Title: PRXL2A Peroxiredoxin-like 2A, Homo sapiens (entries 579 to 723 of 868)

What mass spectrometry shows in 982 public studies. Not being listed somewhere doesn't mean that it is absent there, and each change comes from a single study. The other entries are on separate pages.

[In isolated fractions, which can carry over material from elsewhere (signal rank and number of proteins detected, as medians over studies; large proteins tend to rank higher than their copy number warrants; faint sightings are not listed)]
skin, amyloid fibril extract; #260 of 1900 (1 study)
SK-BR-3 cells, membranes; #310 of 2500 (1 study)
metastatic melanoma tissue, extracellular vesicles; #490 of 6000 (1 study)
A549 cells, early endosomes (Homo sapiens with Influenza A virus); #560 of 7400 (1 study)
fetal cortex cerebroids, soluble ECM fraction; #360 of 2800 (1 study)
cerebral cortex, microvessels; #540 of 6100 (1 study)
substantia nigra, synaptosomes; #230 of 1100 (1 study)
SK-N-BE(2)-C cells, plasma membrane; #510 of 4900 (1 study)
NB-EBC1 cells, plasma membrane; #530 of 5000 (1 study)
A549 cells, late endosomes (Homo sapiens with Influenza A virus); #640 of 7200 (1 study)
HEK293F cells, microsomes; #450 of 3500 (1 study)
middle frontal gyrus, membranes; #320 of 1700 (1 study)
ARPE-19 cells, late endosomes; #380 of 2400 (1 study)
iPSC-derived cortical neurons, insoluble fraction; #450 of 3200 (1 study)
glomerulus, cellular fraction; #380 of 2300 (1 study)
cerebral cortex, synaptoneurosomes; #610 of 5400 (1 study)
Caco-2 cells, membranes; #420 of 2600 (1 study)
SH-SY5Y cells, extracellular neuromelanin-like granules; #390 of 1900 (1 study)
rhabdomyosarcoma cells, membranes; #630 of 4500 (1 study)
SH-SY5Y cells, plasma membrane; #650 of 4600 (1 study)
substantia nigra, neuromelanin granules; #410 of 1800 (1 study)
K562 cells, mitochondria insoluble fraction; #510 of 2700 (1 study)
SK-N-AS cells, plasma membrane; #680 of 4400 (1 study)
kidney organoids, cellular fraction; #670 of 4100 (1 study)
HEK293 cells, mitochondria; #890 of 7000 (2 studies, 400 to 1400)
IMR-5 cells, plasma membrane; #730 of 4500 (1 study)
Kelly cells, plasma membrane; #650 of 3400 (1 study)
DOK cells, migrasomes; #530 of 2300 (1 study)
NGP cells, plasma membrane; #850 of 5500 (1 study)
angular gyrus, Sarkosyl-soluble fraction; #730 of 4000 (1 study)
MCF7 cells, membrane and organelle fraction; #500 of 1800 (1 study)
HEK293T cells, microsomes; #980 of 6400 (1 study)
NBL-S cells, plasma membrane; #910 of 4800 (1 study)
ARPE-19 cells, early endosomes; #670 of 2600 (1 study)
spinal cord, synaptoneurosomes; #980 of 5500 (1 study)
K562 cells, mitochondria; #760 of 3100 (1 study)
NLF cells, plasma membrane; #900 of 4300 (1 study)
liver, low-speed pellet; #830 of 3600 (1 study)
neuroblastoma xenograft, plasma membrane; #910 of 4300 (1 study)
HEK293T cells, mitochondria; #760 of 2900 (1 study)
fetal cortex cerebroids, cellular CHAPS-soluble fraction; #760 of 2700 (1 study)
white matter, extracellular vesicles; #910 of 3500 (1 study)
hippocampus, RIPA buffer extract; #1100 of 4200 (1 study)
HEK293F cells, cytoplasm; #1400 of 5700 (1 study)
angular gyrus, sarkosyl-insoluble fraction; #1800 of 7500 (1 study)

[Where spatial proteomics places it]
endoplasmic reticulum (UniProt gives cytoplasm and secreted); MRC-5 cells, fibroblasts, HEK293 cells, iNeurons, A549 cells

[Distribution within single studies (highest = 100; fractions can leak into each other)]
biliary tract cancer cell lines 100, autonomic ganglia cancer cell lines 64, liver cancer cell lines 36, bone cancer cell lines 36, down to stomach cancer cell lines 9
HBMEC/ciB cells crude membranes 100, HBMEC/ciB cells plasma membrane 73, hCMEC/D3 cells crude membranes 8, hCMEC/D3 cells plasma membrane 6
HCC1187 cells 100, HCC1569 cells 94, SK-BR-3 cells 60, HCC70 cells 48, down to BT-549 cells 21
HCC2157 cells 100, SUM185PE cells 18, MDA-MB-453 cells 12, MDA-MB-468 cells 12, down to HCC1599 cells 9
hepatocytes 100, Kupffer cells 20, liver sinusoidal endothelial cells 14, hepatic stellate cells 2
embryoid bodies 100, induced pluripotent stem cells 45, foreskin fibroblasts 16
RKO cells 100, induced pluripotent stem cells 51, HT-29 cells 11
embryoid bodies 100, embryonic stem cells 59, foreskin fibroblasts 28
embryoid bodies 100, embryonic stem cells 53, foreskin fibroblasts 22
SET-2 cells 100, SKM-1 cells 25, MM1 cells 23, KG-1 cells 22, down to U-937 cells 2
SK-MEL-1 cells 100, SH-4 cells 71, SK-MEL-3 cells 41, G-361 cells 27, down to RPMI-7951 cells 9
P30-OHKUBO cells 100, COG-LL-394h cells 93, 697 cells 92, Kasumi-9 cells 92, down to ALL-PO cells 16
COR-L24 cells 100, KYSE-270 cells 8, SU.86.86 cells 2, TT cells 1
SK-BR-3 cells membranes 100, Caco-2 cells membranes 87
fractions of trophectoderm stem cells: nanovesicles 100, whole 64, extracellular vesicles 43
CAL-33 cells 100, SK-N-AS cells 49, HEK293T cells 16, Jurkat cells 16
adipocytes 100, white adipose tissue 52, stromal vascular fraction 32
RPE1 cells 100, HEK293T cells 25, U2OS cells 4, HCT116 cells 3
HuH-6 cells 100, HepG2 cells 85, Huh7 cells 76, HuH-1 cells 63, down to HLF cells 2
MCF7 cells 100, SK-MEL-2 cells 82, NCI-H2030 cells 54, SK-MEL-147 cells 40, down to NCI-H1975 cells 12
HPAC cells 100, PANC-1 cells 36, AsPC-1 cells 36, Panc 10.05 cells 9, down to MIA PaCa-2 cells 3
HepG2 cells 100, MCF7 cells 28, Jurkat cells 24, A549 cells 15, down to U2OS cells 1
Huh-6 cells 100, HepG2 cells 85, Huh7 cells 75, HuH-1 cells 64, down to HLF cells 2
astrocytes 100, GIN8 cells 42, GIN31 cells 26, GIN28 cells 7
astrocytes membranes 100, GIN8 cells membranes 78, GIN31 cells membranes 44
CaOV3 cells 100, ES-2 cells 78, OVSAHO cells 53, KURAMOCHI cells 46, down to NIH:OVCAR-3 cells 19
MOLM-16 cells 100, K562 cells 49, NOMO-1 cells 19
MCF10A cells 100, MDA-MB-231 cells 18, BT-549 cells 1
fractions of HEK293T cells: REEP5-positive ER membrane vesicles 100, microsomes 9, whole 4
fractions of HEK293T cells: SEC61b-positive ER membrane vesicles 100, microsomes 14, whole 6
fractions of MDA-MB-231 cells: motile vesicles 100, blebbisomes 64, large extracellular vesicles 54, small extracellular vesicles 7

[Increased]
long-term zinc treatment vs untreated, in human 22Rv1 prostate cancer cells: 1.7-fold (n=3)
gefitinib (48 h) vs untreated, both with control siRNA, in human A431 epidermoid carcinoma cells: 1.3-fold (n=3)
actinomycin D + nutlin-3a vs untreated, in human A549 lung carcinoma cells (lysate): 17-fold (n=3)
adrenocortical tumour vs normal adrenal tissue, in adrenal gland tissue from children: 2.1-fold (n=32)
EBV infection (7 days) vs uninfected, in primary B cells isolated from human peripheral blood and cultured: 1.4-fold (n=3)
adipogenic differentiation (14 days) vs undifferentiated, in human bone marrow-derived mesenchymal stromal cells expanded in culture: quantified only in Adipocytes (n=5)
day 25 vs day 0 of differentiation, in human cerebral organoids derived from stem cells: 1.7-fold (n=4)
day 43 vs day 0 of differentiation, in human cerebral organoids derived from stem cells: 1.5-fold (n=4)
day 70 vs day 0 of differentiation, in human cerebral organoids derived from stem cells: 1.5-fold (n=4)
day 120 vs day 0 of differentiation, in human cerebral organoids derived from stem cells: 1.6-fold (n=4)
differentiated cells vs stem cells, in differentiated epithelial cells of human colon organoids grown in vitro vs stem cells of human colon organoids grown in vitro: 2.4-fold (n=3)
cortical organoids (IDMA medium) vs undifferentiated iPSCs, in 10-week cortical organoids differentiated from human induced pluripotent stem cells vs human induced pluripotent stem cells (UCLiOO017-A-1 line): 3.8-fold (n=3)
cortical organoids (BrainPhys medium) vs undifferentiated iPSCs, in 10-week cortical organoids differentiated from human induced pluripotent stem cells vs human induced pluripotent stem cells (UCLiOO017-A-1 line): 4.5-fold (n=3)
STM METTL3 inhibitor vs DMSO, in cultured human cells: 1.5-fold (n=4)
conversion into adipocyte-like cells vs non-converted fibroblasts, in normal human dermal fibroblasts cultured in vitro: 18-fold (n=6)
60 days of differentiation vs undifferentiated stem cells, in human neocortex-derived neuroepithelial stem cell cultures: 1.7-fold (n=3)
90 days of differentiation vs undifferentiated stem cells, in human neocortex-derived neuroepithelial stem cell cultures: 1.5-fold (n=3)
120 days of differentiation vs undifferentiated stem cells, in human neocortex-derived neuroepithelial stem cell cultures: 2-fold (n=2)
rosiglitazone vs solvent control, in adipocytes differentiated in culture from stromal vascular fraction cells of human subcutaneous adipose tissue: 40-fold (n=7)
embryoid bodies vs iPSCs, in embryoid bodies differentiated from human hi12 iPSCs vs human hi12 induced pluripotent stem cells: 2.2-fold (n=3)
embryoid body differentiation vs undifferentiated stem cells, in embryoid bodies differentiated from human H9 embryonic stem cells vs human H9 embryonic stem cells: 1.6-fold (n=3)
embryoid body differentiation vs undifferentiated stem cells, in embryoid bodies differentiated from human HS980 embryonic stem cells vs human HS980 embryonic stem cells: 1.8-fold (n=3)
doxycycline-induced EWSR1-FLI1 knockdown vs untreated, in human EW-7 Ewing sarcoma cells with doxycycline-inducible EWSR1-FLI1 shRNA: 3.4-fold (n=3)
STIL vs FOXJ1-negative epithelium, in laser-microdissected epithelial cells from human fallopian tube lesions and high-grade serous carcinoma: 1.5-fold (n=8)
filaggrin shRNA knockdown vs scrambled shRNA control, in human HaCaT keratinocyte cells transduced with lentiviral shRNA: 1.7-fold (n=4)
L444P GCase overexpression vs empty vector, in human Flp-In T-REx HEK293 cells inducibly expressing V5-FLAG-tagged GCase or empty vector: 2.1-fold (n=2)
MRPS27 knockout vs wild type, in human HEK293 cells: 2.1-fold (n=4)
chronic heat stress 39 °C for 1 day vs 37 °C, wild type, in human HEK293T cells: 1.5-fold (n=3)
chronic heat stress 39 °C for 4 days vs 37 °C, wild type, in human HEK293T cells: 1.6-fold (n=3)
NDUFB10 knockout vs wild type, in human HEK293T cells: 1.6-fold (n=3)
MG132 vs DMSO in cysteine-free medium, in human HEK293T cells: 1.5-fold (n=4)
14 days on 3D PDMS scaffolds vs day 0, in CD34-positive hematopoietic stem cells from mobilized peripheral blood of healthy donors, expanded in vitro: 1.8-fold (n=4)
day 12 of hepatogenic differentiation vs day 0 undifferentiated, in human induced pluripotent stem cells undergoing hepatogenic differentiation: 3.6-fold (n=4)
day 12 of HC3X differentiation vs day 0 undifferentiated, in human induced pluripotent stem cells undergoing hepatogenic differentiation: 5.7-fold (n=4)
day 20 of HC3X differentiation vs day 0 undifferentiated, in human induced pluripotent stem cells undergoing hepatogenic differentiation: 4.8-fold (n=4)
HCMV infection (72 h) vs mock, in wild-type cells, in human HFF-1 foreskin fibroblasts: 2.3-fold (n=4)
HCMV infection (72 h) vs mock, in ZAP knockout cells, in human HFF-1 foreskin fibroblasts: 1.6-fold (n=4)
day 7 vs day 0 of differentiation, in human imBMEP-A immortalized bone marrow erythroid progenitor cells: 3.4-fold (n=8)
PHLDA1 silencing vs control shRNA, in human IMR-32 neuroblastoma cells stably transduced with shRNA lentivirus: 1.5-fold (n=5)
serum starvation (0.01% FBS, 1 day) vs complete medium, in proliferative early-passage human IMR90 lung fibroblasts: 3.6-fold (n=3)
induced hepatocytes vs iPSCs, both control, in induced hepatocytes differentiated from human iPSCs in culture vs human induced pluripotent stem cells: 5.3-fold (n=5)
Ngn2-induced neurons (18 days) vs hiPSCs, in human hiPSC-derived Ngn2-induced neurons vs human hiPSCs: 2.6-fold (n=2)
day 2 vs day 0 of neuronal differentiation, in H9 human embryonic stem cells differentiating into induced neurons by NGN2 induction: 2.2-fold (n=2)
day 4 vs day 0 of neuronal differentiation, in H9 human embryonic stem cells differentiating into induced neurons by NGN2 induction: 2.2-fold (n=2)
day 6 vs day 0 of neuronal differentiation, in H9 human embryonic stem cells differentiating into induced neurons by NGN2 induction: 2.8-fold (n=2)
day 8 vs day 0 of neuronal differentiation, in H9 human embryonic stem cells differentiating into induced neurons by NGN2 induction: 3.5-fold (n=2); this study has 2 more such comparisons
9 days of differentiation vs undifferentiated iPSCs, in human iPSC-derived NGN2-induced glial-free excitatory neurons (igNeurons) differentiated from iPSCs: 2.7-fold (n=3)
day 40 neurons vs undifferentiated iPSCs, in human iPSC-derived NGN2-induced glial-free excitatory neurons (igNeurons) differentiated from iPSCs: 2.9-fold (n=3)
ATG12 knockout vs wild type, in human H9 embryonic stem cell-derived induced neurons at day 20 of differentiation: 1.4-fold (n=4)
day 7 of neuronal induction vs undifferentiated iPSCs, in human iPSC-derived cells carrying doxycycline-inducible NGN2, cultured feeder-free: 2.6-fold (n=3)
day 14 of neuronal induction vs undifferentiated iPSCs, in human iPSC-derived cells carrying doxycycline-inducible NGN2, cultured feeder-free: 3.3-fold (n=3)
iPSC 201B7 vs parental dermal fibroblasts, in human induced pluripotent stem cells 201B7 vs human dermal fibroblasts HDF1388 in culture: quantified only in iPSC (n=3)
day 60 vs day 5 of maturation, wild type, in human iPSC-derived cardiomyocytes: 2.4-fold (n=3)
day 17 of differentiation vs day 0, in human induced pluripotent stem cells differentiated into keratinocytes in culture: 4.4-fold (n=5)
day 7 of neuronal differentiation vs undifferentiated iPSCs, in human KOLF2.1J iPSCs differentiated into neurons in culture: 3.4-fold (n=5)
day 10 of neuronal differentiation vs undifferentiated iPSCs, in human KOLF2.1J iPSCs differentiated into neurons in culture: 2.7-fold (n=5)
day 14 of neuronal differentiation vs undifferentiated iPSCs, in human KOLF2.1J iPSCs differentiated into neurons in culture: 2.5-fold (n=5)
day 21 of neuronal differentiation vs undifferentiated iPSCs, in human KOLF2.1J iPSCs differentiated into neurons in culture: 3.4-fold (n=5)
day 28 of neuronal differentiation vs undifferentiated iPSCs, in human KOLF2.1J iPSCs differentiated into neurons in culture: 3.7-fold (n=5)
day 3 vs day 0 of doxycycline-induced NGN3 differentiation, in human NGN3-inducible iPSC-derived neurons (NGN3m line) differentiated in culture: 2.9-fold (n=3)
day 5 vs day 0 of doxycycline-induced NGN3 differentiation, in human NGN3-inducible iPSC-derived neurons (NGN3m line) differentiated in culture: 9.3-fold (n=3)
day 5 vs day 3 of doxycycline-induced NGN3 differentiation, in human NGN3-inducible iPSC-derived neurons (NGN3m line) differentiated in culture: 2.8-fold (n=3)
day 4 of differentiation vs day 0 iPSCs, in human Ff-I01 iPSCs differentiated into hepatocyte-like cells in 2D culture: 3.4-fold (n=2)
day 7 of differentiation vs day 0 iPSCs, in human Ff-I01 iPSCs differentiated into hepatocyte-like cells in 2D culture: 6.3-fold (n=3)
day 9 of differentiation vs day 0 iPSCs, in human Ff-I01 iPSCs differentiated into hepatocyte-like cells in 2D culture: 6-fold (n=3)
day 11 of differentiation vs day 0 iPSCs, in human Ff-I01 iPSCs differentiated into hepatocyte-like cells in 2D culture: 6.2-fold (n=3); this study has 3 more such comparisons
basal-out suspension culture vs Matrigel culture, both in differentiation medium for 6 days, in human jejunal enteroids derived from adult stem cells: 2.2-fold (n=4)
apical-out suspension culture vs Matrigel culture, both in differentiation medium for 6 days, in human jejunal enteroids derived from adult stem cells: 2-fold (n=4)